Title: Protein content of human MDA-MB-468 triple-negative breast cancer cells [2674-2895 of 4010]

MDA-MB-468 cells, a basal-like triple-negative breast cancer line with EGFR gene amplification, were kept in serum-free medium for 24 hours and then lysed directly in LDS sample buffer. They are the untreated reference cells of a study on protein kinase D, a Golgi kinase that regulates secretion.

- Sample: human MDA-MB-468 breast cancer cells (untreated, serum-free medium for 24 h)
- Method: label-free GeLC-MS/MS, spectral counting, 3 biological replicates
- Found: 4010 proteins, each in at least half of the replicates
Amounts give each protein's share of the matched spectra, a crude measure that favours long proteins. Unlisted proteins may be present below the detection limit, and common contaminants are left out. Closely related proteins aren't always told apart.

gene,protein_id,name,share (ppm),seen_in
EXOC1,Q9NV70,Exocyst complex component 1,61,3/3
TFB2M,Q9H5Q4,"Dimethyladenosine transferase 2, mitochondrial",61,3/3
MRPS22,P82650,Small ribosomal subunit protein mS22,61,3/3
NFS1,Q9Y697,Cysteine desulfurase,60,3/3
PAF1,Q8N7H5,RNA polymerase II-associated factor 1 homolog,60,3/3
BAIAP2L1,Q9UHR4,BAR/IMD domain-containing adapter protein 2-like 1,60,3/3
SULT1A1,P50225,Sulfotransferase 1A1,58,3/3
SBNO1/SBNO2,A3KN83,Protein strawberry notch homolog 1,58,3/3
ARID1A,O14497,AT-rich interactive domain-containing protein 1A,57,3/3
FARP1,Q9Y4F1,"FERM, ARHGEF and pleckstrin domain-containing protein 1",57,3/3
GSE1,Q14687,Genetic suppressor element 1,57,3/3
CLNS1A,P54105,Methylosome subunit pICln,57,3/3
NOP53,Q9NZM5,Ribosome biogenesis protein NOP53,57,3/3
CLTB,P09497,Clathrin light chain B,57,3/3
ERLIN2,O94905,Erlin-2,57,3/3
S100A2,P29034,Protein S100-A2,57,3/3
USP28,Q96RU2,Ubiquitin carboxyl-terminal hydrolase 28,57,3/3
SURF6,O75683,Surfeit locus protein 6,57,3/3
SFT2D3,Q587I9,Vesicle transport protein SFT2C,57,3/3
ATAD2,Q6PL18,ATPase family AAA domain-containing protein 2,57,3/3
S100P,P25815,Protein S100-P,57,3/3
RBM33,Q96EV2,RNA-binding protein 33,57,3/3
NDUFB8,O95169,"NADH dehydrogenase [ubiquinone] 1 beta subcomplex subunit 8, mitochondrial",57,3/3
SSU72,Q9NP77,RNA polymerase II subunit A C-terminal domain phosphatase SSU72,57,3/3
ATG9A,Q7Z3C6,Autophagy-related protein 9A,57,3/3
M6PR,P20645,Cation-dependent mannose-6-phosphate receptor,57,3/3
RAD23A,P54725,UV excision repair protein RAD23 homolog A,57,3/3
CROCC/CROCCP3,Q5TZA2,Rootletin,57,3/3
POLR2I,P36954,DNA-directed RNA polymerase II subunit RPB9,57,3/3
FLNC,Q14315,Filamin-C,57,3/3
BCL2L12,Q9HB09,Bcl-2-like protein 12,57,3/3
CDC40,O60508,Pre-mRNA-processing factor 17,57,3/3
FAM83B,Q5T0W9,Protein FAM83B,57,3/3
AHR,P35869,Aryl hydrocarbon receptor,57,3/3
IREB2,P48200,Iron-responsive element-binding protein 2,57,3/3
CLASP1,Q7Z460,CLIP-associating protein 1,57,3/3
CAV1/CAV3,Q03135,Caveolin-1,57,3/3
AKAP8,O43823,A-kinase anchor protein 8,57,3/3
FTO,Q9C0B1,Alpha-ketoglutarate-dependent dioxygenase FTO,57,3/3
LSM14A,Q8ND56,Protein LSM14 homolog A,57,3/3
SPAST,Q9UBP0,Spastin,56,2/3
MVB12A,Q96EY5,Multivesicular body subunit 12A,56,2/3
CIRBP,Q14011,Cold-inducible RNA-binding protein,56,3/3
LAMB1,P07942,Laminin subunit beta-1,56,3/3
STRIP1,Q5VSL9,Striatin-interacting protein 1,56,3/3
AKAP8L,Q9ULX6,A-kinase anchor protein 8-like,56,3/3
PIN4,Q9Y237,Peptidyl-prolyl cis-trans isomerase NIMA-interacting 4,56,3/3
RAP1A,P62834,Ras-related protein Rap-1A,56,3/3
LHPP,Q9H008,Phospholysine phosphohistidine inorganic pyrophosphate phosphatase,56,3/3
DHRS7B,Q6IAN0,Dehydrogenase/reductase SDR family member 7B,56,3/3
WNK1/WNK4/WNK3,Q9H4A3,Serine/threonine-protein kinase WNK1,56,3/3
NDUFA6,P56556,NADH dehydrogenase [ubiquinone] 1 alpha subcomplex subunit 6,56,3/3
MYCBP2,O75592,E3 ubiquitin-protein ligase MYCBP2,56,3/3
SDCBP,O00560,Syntenin-1,56,3/3
BCL9L,Q86UU0,B-cell CLL/lymphoma 9-like protein,56,3/3
STAM2,O75886,Signal transducing adapter molecule 2,56,3/3
H2AX/H2AC1,P16104,Histone H2AX,56,3/3
SMG9,Q9H0W8,Nonsense-mediated mRNA decay factor SMG9,56,3/3
SULT1A4/SULT1A3,P0DMN0,Sulfotransferase 1A4,56,3/3
SCAF1,Q9H7N4,"Splicing factor, arginine/serine-rich 19",56,3/3
SNX9,Q9Y5X1,Sorting nexin-9,56,3/3
SMAP2,Q8WU79,Stromal membrane-associated protein 2,56,3/3
PHF14,O94880,PHD finger protein 14,56,3/3
METTL26,Q96S19,Methyltransferase-like 26,56,3/3
CTSA,P10619,Lysosomal protective protein,56,3/3
CHMP3,Q9Y3E7,Charged multivesicular body protein 3,56,3/3
PKP4,Q99569,Plakophilin-4,56,3/3
RAB9A/RAB9B,P51151,Ras-related protein Rab-9A,56,3/3
WDR70,Q9NW82,WD repeat-containing protein 70,56,3/3
MRPL48,Q96GC5,Large ribosomal subunit protein mL48,56,3/3
EXOSC1,Q9Y3B2,Exosome complex component CSL4,56,3/3
ZNF281,Q9Y2X9,Zinc finger protein 281,56,3/3
SPRYD4,Q8WW59,SPRY domain-containing protein 4,56,3/3
SMAP1,Q8IYB5,Stromal membrane-associated protein 1,56,3/3
QDPR,P09417,Dihydropteridine reductase,56,3/3
KMT2A,Q03164,Histone-lysine N-methyltransferase 2A,56,3/3
ATP5PF,P18859,"ATP synthase peripheral stalk subunit F6, mitochondrial",56,3/3
WASF2,Q9Y6W5,Actin-binding protein WASF2,56,3/3
PEF1,Q9UBV8,Peflin,56,3/3
SPIN4,Q56A73,Spindlin-4,56,3/3
HOOK3,Q86VS8,Protein Hook homolog 3,56,3/3
DR1,Q01658,Protein Dr1,56,3/3
UBL5,Q9BZL1,Ubiquitin-like protein 5,56,3/3
CDS2,O95674,Phosphatidate cytidylyltransferase 2,56,3/3
RPL39P5/RPL39,Q59GN2,Putative ribosomal protein eL39-like 5,56,3/3
BUD13,Q9BRD0,BUD13 homolog,56,3/3
MMGT1,Q8N4V1,ER membrane protein complex subunit 5,56,3/3
TOR1AIP2,Q8NFQ8,Torsin-1A-interacting protein 2,56,3/3
SH3GL1/SH3GL2/SH3GL3,Q99961,Endophilin-A2,56,3/3
MRPL49,Q13405,Large ribosomal subunit protein mL49,56,3/3
OTUD6B,Q8N6M0,Deubiquitinase OTUD6B,56,3/3
EP400,Q96L91,E1A-binding protein p400,56,3/3
RTF1,Q92541,RNA polymerase-associated protein RTF1 homolog,56,3/3
PPIL4,Q8WUA2,Peptidyl-prolyl cis-trans isomerase-like 4,56,3/3
TBC1D9B/TBC1D9,Q66K14,TBC1 domain family member 9B,56,3/3
DYNLRB1/DYNLRB2,Q9NP97,Dynein light chain roadblock-type 1,56,3/3
CISD1,Q9NZ45,CDGSH iron-sulfur domain-containing protein 1,56,3/3
H1-10,Q92522,Histone H1.10,56,3/3
SLC25A20,O43772,Mitochondrial carnitine/acylcarnitine carrier protein,56,3/3
ACYP2,P14621,Acylphosphatase-2,56,3/3
NDUFB11,Q9NX14,"NADH dehydrogenase [ubiquinone] 1 beta subcomplex subunit 11, mitochondrial",56,3/3
HEATR5B,Q9P2D3,HEAT repeat-containing protein 5B,56,3/3
NCCRP1,Q6ZVX7,F-box only protein 50,56,3/3
MPZL1,O95297,Myelin protein zero-like protein 1,56,3/3
RPS27L,Q71UM5,Ribosomal protein eS27-like,56,3/3
SMIM20,Q8N5G0,Small integral membrane protein 20,56,3/3
MIF4GD,A9UHW6,MIF4G domain-containing protein,56,3/3
APOOL,Q6UXV4,MICOS complex subunit MIC27,56,3/3
CLMN,Q96JQ2,Calmin,56,3/3
SYNGR1,O43759,Synaptogyrin-1,56,3/3
UTP18,Q9Y5J1,U3 small nucleolar RNA-associated protein 18 homolog,56,3/3
COQ5,Q5HYK3,"2-methoxy-6-polyprenyl-1,4-benzoquinol methylase, mitochondrial",56,2/3
CHCHD4,Q8N4Q1,Mitochondrial intermembrane space import and assembly protein 40,56,3/3
TAP1,Q03518,Antigen peptide transporter 1,56,3/3
MRRF,Q96E11,"Ribosome-recycling factor, mitochondrial",56,3/3
ZMYM3,Q14202,Zinc finger MYM-type protein 3,56,3/3
MPDU1,O75352,Mannose-P-dolichol utilization defect 1 protein,56,3/3
H6PD,O95479,GDH/6PGL endoplasmic bifunctional protein,56,3/3
TSTD1,Q8NFU3,Thiosulfate:glutathione sulfurtransferase,56,3/3
PRPF38B,Q5VTL8,Pre-mRNA-splicing factor 38B,56,3/3
ECT2,Q9H8V3,Protein ECT2,56,3/3
PURB/PURG,Q96QR8,Transcriptional regulator protein Pur-beta,56,3/3
BCKDHB,P21953,"2-oxoisovalerate dehydrogenase subunit beta, mitochondrial",56,3/3
SLC25A19,Q9HC21,Mitochondrial thiamine pyrophosphate carrier,56,3/3
DCAF7,P61962,DDB1- and CUL4-associated factor 7,56,3/3
WDR46,O15213,WD repeat-containing protein 46,56,3/3
PEG10,Q86TG7,Retrotransposon-derived protein PEG10,56,3/3
SCPEP1,Q9HB40,Retinoid-inducible serine carboxypeptidase,56,3/3
RAB24,Q969Q5,Ras-related protein Rab-24,56,3/3
TCF25,Q9BQ70,Ribosome quality control complex subunit TCF25,56,3/3
ANKS1A,Q92625,Ankyrin repeat and SAM domain-containing protein 1A,56,3/3
AP1G2,O75843,AP-1 complex subunit gamma-like 2,56,3/3
MAIP1,Q8WWC4,"m-AAA protease-interacting protein 1, mitochondrial",56,3/3
TMT1A,Q9H8H3,Thiol S-methyltransferase TMT1A,56,3/3
GNAS/GNAL,Q5JWF2,Guanine nucleotide-binding protein G(s) subunit alpha isoforms XLas,56,3/3
AFG2A,Q8NB90,ATPase family gene 2 protein homolog A,56,3/3
RCL1,Q9Y2P8,RNA 3'-terminal phosphate cyclase-like protein,56,3/3
CYP27A1,Q02318,"Sterol 26-hydroxylase, mitochondrial",56,3/3
MRPS31,Q92665,Small ribosomal subunit protein mS31,56,3/3
PPP3R1,P63098,Calcineurin subunit B type 1,55,3/3
SSH3,Q8TE77,Protein phosphatase Slingshot homolog 3,55,3/3
SIGMAR1,Q99720,Sigma non-opioid intracellular receptor 1,55,3/3
NENF,Q9UMX5,Neudesin,55,3/3
CDKN2AIP,Q9NXV6,CDKN2A-interacting protein,55,3/3
ATG4B,Q9Y4P1,Cysteine protease ATG4B,55,3/3
EIF2B2,P49770,Translation initiation factor eIF2B subunit beta,55,3/3
ADAM10,O14672,Disintegrin and metalloproteinase domain-containing protein 10,55,3/3
ASPSCR1,Q9BZE9,Tether containing UBX domain for GLUT4,55,3/3
TIMM9,Q9Y5J7,Mitochondrial import inner membrane translocase subunit Tim9,55,3/3
MTX1,Q13505,Metaxin-1,55,3/3
RABGGTB,P53611,Geranylgeranyl transferase type-2 subunit beta,55,3/3
OTUD4,Q01804,OTU domain-containing protein 4,55,3/3
RPP30,P78346,Ribonuclease P protein subunit p30,55,3/3
AGK,Q53H12,"Acylglycerol kinase, mitochondrial",55,3/3
UBXN4,Q92575,UBX domain-containing protein 4,55,3/3
GCDH,Q92947,"Glutaryl-CoA dehydrogenase, mitochondrial",55,3/3
TTC17,Q96AE7,Tetratricopeptide repeat protein 17,55,3/3
GOLGA5,Q8TBA6,Golgin subfamily A member 5,55,3/3
PEX14,O75381,Peroxisomal membrane protein PEX14,55,3/3
FAT1,Q14517,Protocadherin Fat 1,52,3/3
PIP4P1,Q86T03,"Type 1 phosphatidylinositol 4,5-bisphosphate 4-phosphatase",52,3/3
RAC2/RHOJ,P15153,Ras-related C3 botulinum toxin substrate 2,52,3/3
CDK4,P11802,Cyclin-dependent kinase 4,51,3/3
NLRX1,Q86UT6,NLR family member X1,51,3/3
SCO2,O43819,"Protein SCO2 homolog, mitochondrial",51,3/3
SPRYD7,Q5W111,SPRY domain-containing protein 7,51,3/3
TSG101,Q99816,Tumor susceptibility gene 101 protein,51,3/3
MFAP1,P55081,Microfibrillar-associated protein 1,51,3/3
PIGO,Q8TEQ8,"GPI ethanolamine phosphate transferase 3, catalytic subunit",51,3/3
NHERF2,Q15599,Na(+)/H(+) exchange regulatory cofactor NHE-RF2,51,3/3
WDR82,Q6UXN9,WD repeat-containing protein 82,51,3/3
PYGM,P11217,"Glycogen phosphorylase, muscle form",51,3/3
SARG,Q9BW04,Specifically androgen-regulated gene protein,51,3/3
TAPBP,O15533,Tapasin,51,3/3
PHKB,Q93100,Phosphorylase b kinase regulatory subunit beta,51,3/3
GCC2,Q8IWJ2,GRIP and coiled-coil domain-containing protein 2,51,3/3
TACO1,Q9BSH4,Translational activator of cytochrome c oxidase 1,51,3/3
LGALSL,Q3ZCW2,Galectin-related protein,51,3/3
MZT2A,Q6P582,Mitotic-spindle organizing protein 2A,51,3/3
GINS2,Q9Y248,DNA replication complex GINS protein PSF2,51,3/3
INPPL1,O15357,"Phosphatidylinositol 3,4,5-trisphosphate 5-phosphatase 2",51,3/3
SPTLC1,O15269,Serine palmitoyltransferase 1,51,3/3
FLYWCH2/FLYWCH1,Q96CP2,FLYWCH family member 2,51,3/3
NR2C2AP,Q86WQ0,Nuclear receptor 2C2-associated protein,51,3/3
PRNP,P04156,Major prion protein,51,3/3
CADM4,Q8NFZ8,Cell adhesion molecule 4,51,3/3
COMMD4,Q9H0A8,COMM domain-containing protein 4,51,3/3
BCL10,O95999,B-cell lymphoma/leukemia 10,51,3/3
PNPLA6/PNPLA7,Q8IY17,Patatin-like phospholipase domain-containing protein 6,51,3/3
PSMB9,P28065,Proteasome subunit beta type-9,51,3/3
RABL6,Q3YEC7,Rab-like protein 6,51,3/3
PPIC,P45877,Peptidyl-prolyl cis-trans isomerase C,51,3/3
BLOC1S3,Q6QNY0,Biogenesis of lysosome-related organelles complex 1 subunit 3,51,3/3
CCDC25,Q86WR0,Coiled-coil domain-containing protein 25,51,3/3
REEP4,Q9H6H4,Receptor expression-enhancing protein 4,51,3/3
RRAGA/RRAGB,Q7L523,Ras-related GTP-binding protein A,51,3/3
EXOSC5,Q9NQT4,Exosome complex component RRP46,51,3/3
LCLAT1,Q6UWP7,Lysocardiolipin acyltransferase 1,51,3/3
DERL1,Q9BUN8,Derlin-1,51,3/3
INTS5,Q6P9B9,Integrator complex subunit 5,51,3/3
UBE2E3/UBE2E2,Q969T4,Ubiquitin-conjugating enzyme E2 E3,51,3/3
PSAP,P07602,Prosaposin,51,3/3
SLC6A9,P48067,Sodium- and chloride-dependent glycine transporter 1,51,3/3
GOLIM4,O00461,Golgi integral membrane protein 4,51,3/3
NDUFB3,O43676,NADH dehydrogenase [ubiquinone] 1 beta subcomplex subunit 3,51,3/3
EXOSC2,Q13868,Exosome complex component RRP4,50,3/3
TFCP2,Q12800,Alpha-globin transcription factor CP2,50,3/3
SEPTIN8,Q92599,Septin-8,50,3/3
NDUFB6,O95139,NADH dehydrogenase [ubiquinone] 1 beta subcomplex subunit 6,50,3/3
UBQLN4,Q9NRR5,Ubiquilin-4,50,3/3
DICER1,Q9UPY3,Endoribonuclease Dicer,50,3/3
CWF19L1,Q69YN2,CWF19-like protein 1,50,3/3
PM20D2,Q8IYS1,Xaa-Arg dipeptidase,50,3/3
CRYZL1,O95825,Quinone oxidoreductase-like protein 1,50,3/3
NR2F6,P10588,Nuclear receptor subfamily 2 group F member 6,50,3/3
LPP,Q93052,Lipoma-preferred partner,50,3/3
DNAJB12,Q9NXW2,DnaJ homolog subfamily B member 12,50,3/3
IRF3,Q14653,Interferon regulatory factor 3,50,3/3
SLX9,Q9NSI2,Ribosome biogenesis protein SLX9 homolog,50,3/3
ACSF3,Q4G176,"Malonate--CoA ligase ACSF3, mitochondrial",50,3/3
ARPC1A,Q92747,Actin-related protein 2/3 complex subunit 1A,50,3/3
QKI,Q96PU8,KH domain-containing RNA-binding protein QKI,50,3/3